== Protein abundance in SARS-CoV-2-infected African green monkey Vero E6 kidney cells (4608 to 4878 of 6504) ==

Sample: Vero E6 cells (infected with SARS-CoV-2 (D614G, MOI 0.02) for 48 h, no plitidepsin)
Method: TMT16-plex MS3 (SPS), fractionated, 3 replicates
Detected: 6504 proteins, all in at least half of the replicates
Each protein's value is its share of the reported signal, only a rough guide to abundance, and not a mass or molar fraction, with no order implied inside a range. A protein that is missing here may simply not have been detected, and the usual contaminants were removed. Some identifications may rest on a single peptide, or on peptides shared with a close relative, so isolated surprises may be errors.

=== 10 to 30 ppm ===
8 ORF8 protein from Severe acute respiratory syndrome coronavirus 2
AAR2 Protein AAR2 homolog from Macaca fascicularis
ACADVL Very long-chain specific acyl-CoA dehydrogenase, mitochondrial from Macaca fascicularis
AGAP1 Arf-GAP with GTPase, ANK repeat and PH domain-containing protein 1
AKR1A1 Aldo-keto reductase family 1 member A1
AMBRA1 Activating molecule in BECN1-regulated autophagy protein 1
ANKRD39 Ankyrin repeat domain-containing protein 39
ANTXR2 Anthrax toxin receptor 2
ANXA7 Annexin A7
AP5M1 AP-5 complex subunit mu-1 from Macaca fascicularis
APOO MICOS complex subunit MIC26
ARAP3 Arf-GAP with Rho-GAP domain, ANK repeat and PH domain-containing protein 3
ARL10 ADP-ribosylation factor-like protein 10
ARMT1 Damage-control phosphatase ARMT1
ARNT Aryl hydrocarbon receptor nuclear translocator
ARPC5L Actin-related protein 2/3 complex subunit 5-like protein
ASCC2 Activating signal cointegrator 1 complex subunit 2
ATAD2B ATPase family AAA domain-containing protein 2B
ATE1 Arginyl-tRNA--protein transferase 1 from Macaca fascicularis
ATG12 Ubiquitin-like protein ATG12
ATG2B Autophagy-related protein 2 homolog B
ATL1 Atlastin-1
ATP11B Phospholipid-transporting ATPase IF
ATP5PF ATP synthase peripheral stalk subunit F6, mitochondrial from Macaca fascicularis
ATP7A Copper-transporting ATPase 1
ATXN3 Ataxin-3
BABAM1 BRISC and BRCA1-A complex member 1 from Pongo abelii
BAD Bcl2-associated agonist of cell death
BAG1 BAG family molecular chaperone regulator 1
BAG4 BAG family molecular chaperone regulator 4
BANF1 Barrier-to-autointegration factor
BARD1 BRCA1-associated RING domain protein 1
BBS2 BBSome complex member BBS2
BCL7B B-cell CLL/lymphoma 7 protein family member B
BICRA BRD4-interacting chromatin-remodeling complex-associated protein
BPNT2 Golgi-resident adenosine 3',5'-bisphosphate 3'-phosphatase from Callithrix jacchus
BRAF Serine/threonine-protein kinase B-raf
BRAP BRCA1-associated protein
BRF1 Transcription factor IIIB 90 kDa subunit
C12orf57 Protein C10
C1D Nuclear nucleic acid-binding protein C1D
C1GALT1 Glycoprotein-N-acetylgalactosamine 3-beta-galactosyltransferase 1
CARNMT1 Carnosine N-methyltransferase
CCDC85C Coiled-coil domain-containing protein 85C
CCDC91 Coiled-coil domain-containing protein 91
CCP110 Centriolar coiled-coil protein of 110 kDa
CDC20 Cell division cycle protein 20 homolog
CDC26 Anaphase-promoting complex subunit CDC26
CDK1 Cyclin-dependent kinase 1
CDK1 Cyclin-dependent kinase 1 from Pongo abelii
CEP128 Centrosomal protein of 128 kDa
CEP41 Centrosomal protein of 41 kDa
CERCAM Inactive glycosyltransferase 25 family member 3
CHCHD2 Coiled-coil-helix-coiled-coil-helix domain-containing protein 2
CHML Rab proteins geranylgeranyltransferase component A 2
CIAO2A Cytosolic iron-sulfur assembly component 2A
CIAO3 Cytosolic iron-sulfur assembly component 3
CLIP4 CAP-Gly domain-containing linker protein 4
COA6 Cytochrome c oxidase assembly factor 6 homolog
COMMD1 COMM domain-containing protein 1
COMMD7 COMM domain-containing protein 7
COPZ1 Coatomer subunit zeta-1
COQ8B Atypical kinase COQ8B, mitochondrial
COQ9 Ubiquinone biosynthesis protein COQ9, mitochondrial
COTL1 Coactosin-like protein
COX15 Heme A synthase COX15
COX5B Cytochrome c oxidase subunit 5B, mitochondrial
CSNK1E Casein kinase I isoform epsilon
CTSH Pro-cathepsin H
CWC27 Spliceosome-associated protein CWC27 homolog from Macaca fascicularis
CYB5B Cytochrome b5 type B
DBT Lipoamide acyltransferase component of branched-chain alpha-keto acid dehydrogenase complex, mitochondrial
DDX11 ATP-dependent DNA helicase DDX11
DDX46 Probable ATP-dependent RNA helicase DDX46
DEPDC5 GATOR1 complex protein DEPDC5
DGCR8 Microprocessor complex subunit DGCR8
DHTKD1 2-oxoadipate dehydrogenase complex component E1
DHX58 ATP-dependent RNA helicase DHX58
DIP2A Disco-interacting protein 2 homolog A
DNAJC10 DnaJ homolog subfamily C member 10
DNASE1L1 Deoxyribonuclease-1-like 1 from Chlorocebus sabaeus
DNMT3A DNA (cytosine-5)-methyltransferase 3A
DROSHA Ribonuclease 3
EDEM3 ER degradation-enhancing alpha-mannosidase-like protein 3
EMC10 ER membrane protein complex subunit 10
EMC2 ER membrane protein complex subunit 2
EMC6 ER membrane protein complex subunit 6
ENDOG Endonuclease G, mitochondrial
EPN2 Epsin-2
ERBIN Erbin
ESRRA Steroid hormone receptor ERR1
ETNK1 Ethanolamine kinase 1
EVA1A Protein eva-1 homolog A
FAM210A Protein FAM210A
FARSA Phenylalanine--tRNA ligase alpha subunit
FBXO28 F-box only protein 28
FCSK L-fucose kinase
FN3K Fructosamine-3-kinase
FN3KRP Ketosamine-3-kinase
GATC Glutamyl-tRNA(Gln) amidotransferase subunit C, mitochondrial
GFM1 Elongation factor G, mitochondrial
GGT7 Glutathione hydrolase 7
GINS1 DNA replication complex GINS protein PSF1
GKAP1 G kinase-anchoring protein 1
GLTP Glycolipid transfer protein
GLUL Glutamine synthetase
GMPR GMP reductase 1
GNG12 Guanine nucleotide-binding protein G(I)/G(S)/G(O) subunit gamma-12
GPATCH11 G patch domain-containing protein 11
GPBP1 Vasculin
GPR180 Integral membrane protein GPR180
GSTM1 Glutathione S-transferase Mu 1 from Macaca fascicularis
HAX1 HCLS1-associated protein X-1
HDDC3 Guanosine-3',5'-bis(diphosphate) 3'-pyrophosphohydrolase MESH1
HEBP2 Heme-binding protein 2
HECA Headcase protein homolog
HGH1 Protein HGH1 homolog
HSPBP1 Hsp70-binding protein 1 from Macaca fascicularis
IARS2 Isoleucine--tRNA ligase, mitochondrial from Macaca fascicularis
IGDCC4 Immunoglobulin superfamily DCC subclass member 4
INCENP Inner centromere protein
INIP SOSS complex subunit C
IP6K1 Inositol hexakisphosphate kinase 1
ITM2B Integral membrane protein 2B
ITPR1 Inositol 1,4,5-trisphosphate-gated calcium channel ITPR1
JUNB Transcription factor JunB
JUND Transcription factor JunD
KAT2A Histone acetyltransferase KAT2A
KCTD10 BTB/POZ domain-containing adapter for CUL3-mediated RhoA degradation protein 3
KHDC4 KH homology domain-containing protein 4
KIF2C Kinesin-like protein KIF2C
LEO1 RNA polymerase-associated protein LEO1
LIMD1 LIM domain-containing protein 1
LPCAT3 Lysophospholipid acyltransferase 5
LRCH1 Leucine-rich repeat and calponin homology domain-containing protein 1
MAGI3 Membrane-associated guanylate kinase, WW and PDZ domain-containing protein 3
MALSU1 Mitochondrial assembly of ribosomal large subunit protein 1
MBD4 Methyl-CpG-binding domain protein 4
MEAF6 Chromatin modification-related protein MEAF6
MED13 Mediator of RNA polymerase II transcription subunit 13
MED28 Mediator of RNA polymerase II transcription subunit 28
METTL15 12S rRNA N(4)-cytidine methyltransferase METTL15
MINDY3 Ubiquitin carboxyl-terminal hydrolase MINDY-3
MOSPD2 Motile sperm domain-containing protein 2
MPZL1 Myelin protein zero-like protein 1
MRPL21 Large ribosomal subunit protein bL21m
MRPL30 Large ribosomal subunit protein uL30m
MRPL53 Large ribosomal subunit protein mL53 from Pongo abelii
MTCL3 Microtubule cross-linking factor 3
MYORG Myogenesis-regulating glycosidase
NAGPA N-acetylglucosamine-1-phosphodiester alpha-N-acetylglucosaminidase
NDUFAF3 NADH dehydrogenase [ubiquinone] 1 alpha subcomplex assembly factor 3
NDUFB5 NADH dehydrogenase [ubiquinone] 1 beta subcomplex subunit 5, mitochondrial from Gorilla gorilla
NHLRC3 NHL repeat-containing protein 3
NKTR NK-tumor recognition protein
NMNAT1 Nicotinamide/nicotinic acid mononucleotide adenylyltransferase 1
NOL12 Nucleolar protein 12
NOP56 Nucleolar protein 56 from Macaca fascicularis
NUP210L Nuclear pore membrane glycoprotein 210-like
NXF5 Nuclear RNA export factor 5
OXSM 3-oxoacyl-[acyl-carrier-protein] synthase, mitochondrial
P30517 Saoe class I histocompatibility antigen, C alpha chain from Saguinus oedipus
PACS2 Phosphofurin acidic cluster sorting protein 2
PARP10 Protein mono-ADP-ribosyltransferase PARP10
PDE5A cGMP-specific 3',5'-cyclic phosphodiesterase
PDRG1 p53 and DNA damage-regulated protein 1
PGAP4 GPI-N-acetylgalactosamine transferase PGAP4
PGK2 Phosphoglycerate kinase 2 from Macaca fascicularis
PGS1 CDP-diacylglycerol--glycerol-3-phosphate 3-phosphatidyltransferase, mitochondrial
PHAX Phosphorylated adapter RNA export protein
PHF20 PHD finger protein 20
PHRF1 PHD and RING finger domain-containing protein 1
PIGO GPI ethanolamine phosphate transferase 3, catalytic subunit
PIGU GPI-anchor transamidase component PIGU
PIH1D1 PIH1 domain-containing protein 1
PIK3C2A Phosphatidylinositol 4-phosphate 3-kinase C2 domain-containing subunit alpha
PIK3CA Phosphatidylinositol 4,5-bisphosphate 3-kinase catalytic subunit alpha isoform
PLBD2 Putative phospholipase B-like 2
PLD1 Phospholipase D1
PLEKHO2 Pleckstrin homology domain-containing family O member 2
POLR2I DNA-directed RNA polymerase II subunit RPB9
POLR3F DNA-directed RNA polymerase III subunit RPC6
POMGNT2 Protein O-linked-mannose beta-1,4-N-acetylglucosaminyltransferase 2
POU2F1 POU domain, class 2, transcription factor 1
PPARG Peroxisome proliferator-activated receptor gamma
PPCDC Phosphopantothenoylcysteine decarboxylase
PTPRG Receptor-type tyrosine-protein phosphatase gamma
RAB11FIP2 Rab11 family-interacting protein 2
RAB6B Ras-related protein Rab-6B
RBM45 RNA-binding protein 45
RBSN Rabenosyn-5
RCOR3 REST corepressor 3
RECQL ATP-dependent DNA helicase Q1
RHOT2 Mitochondrial Rho GTPase 2
RIGI Antiviral innate immune response receptor RIG-I
RIOK2 Serine/threonine-protein kinase RIO2
RNF146 E3 ubiquitin-protein ligase RNF146
RRP36 Ribosomal RNA processing protein 36 homolog
RTEL1 Regulator of telomere elongation helicase 1
RWDD1 RWD domain-containing protein 1
SART3 Spliceosome associated factor 3, U4/U6 recycling protein
SBF2 Myotubularin-related protein 13
SCPEP1 Retinoid-inducible serine carboxypeptidase
SDHA Succinate dehydrogenase [ubiquinone] flavoprotein subunit, mitochondrial from Pongo abelii
SECISBP2L Selenocysteine insertion sequence-binding protein 2-like
SELENOO Protein adenylyltransferase SelO, mitochondrial
SENP7 Sentrin-specific protease 7
SEPSECS O-phosphoseryl-tRNA(Sec) selenium transferase from Pongo abelii
SEPTIN3 Neuronal-specific septin-3
SHTN1 Shootin-1
SIRT1 NAD-dependent protein deacetylase sirtuin-1
SLC25A17 Peroxisomal membrane protein PMP34
SLC67A1 Solute carrier family 67 member A1
SLC9A1 Sodium/hydrogen exchanger 1
SMAP1 Stromal membrane-associated protein 1
SMG9 Nonsense-mediated mRNA decay factor SMG9
SNAP29 Synaptosomal-associated protein 29
SNUPN Snurportin-1
SNX18 Sorting nexin-18
SNX7 Sorting nexin-7
SORT1 Sortilin
SP2 Transcription factor Sp2
SPOUT1 28S rRNA (uridine-N(3))-methyltransferase
SRBD1 S1 RNA-binding domain-containing protein 1 from Pongo abelii
SUMF2 Inactive C-alpha-formylglycine-generating enzyme 2
SYT1 Synaptotagmin-1
TAF1 Transcription initiation factor TFIID subunit 1
TAFA4 Chemokine-like protein TAFA-4
TAX1BP1 Tax1-binding protein 1 homolog
TBCC Tubulin-specific chaperone C
TCAF1 TRPM8 channel-associated factor 1 from Pongo abelii
TDRP Testis development-related protein
TEX2 Testis-expressed protein 2
TFDP1 Transcription factor Dp-1
TGFB1 Transforming growth factor beta-1 proprotein from Chlorocebus sabaeus
THTPA Thiamine-triphosphatase from Macaca fascicularis
TMED3 Transmembrane emp24 domain-containing protein 3
TMED8 Protein TMED8
TMEM19 Transmembrane protein 19
TMEM237 Transmembrane protein 237
TMEM87B Transmembrane protein 87B
TOMM22 Mitochondrial import receptor subunit TOM22 homolog
TOMM40L Mitochondrial import receptor subunit TOM40B
TPD52L1 Tumor protein D53
TPK1 Thiamine pyrophosphokinase 1
TPPP3 Tubulin polymerization-promoting protein family member 3
TRAF4 TNF receptor-associated factor 4
TRAPPC13 Trafficking protein particle complex subunit 13
TRDMT1 tRNA (cytosine(38)-C(5))-methyltransferase
TTPAL Alpha-tocopherol transfer protein-like
TYMS Thymidylate synthase
UBE2B Ubiquitin-conjugating enzyme E2 B
UBE2G1 Ubiquitin-conjugating enzyme E2 G1
UBTD2 Ubiquitin domain-containing protein 2
ULK3 Serine/threonine-protein kinase ULK3
UNC13B Protein unc-13 homolog B
UNC13D Protein unc-13 homolog D
UNC93B1 Protein unc-93 homolog B1
USP25 Ubiquitin carboxyl-terminal hydrolase 25
USP46 Ubiquitin carboxyl-terminal hydrolase 46
VCPKMT Protein N-lysine methyltransferase METTL21D
VEZF1 Vascular endothelial zinc finger 1
VPS54 Vacuolar protein sorting-associated protein 54
VTI1B Vesicle transport through interaction with t-SNAREs homolog 1B
XIAP E3 ubiquitin-protein ligase XIAP
YDJC Carbohydrate deacetylase
YEATS2 YEATS domain-containing protein 2
ZFAND6 AN1-type zinc finger protein 6
ZNF106 Zinc finger protein 106
ZNF219 Zinc finger protein 219
ZNF592 Zinc finger protein 592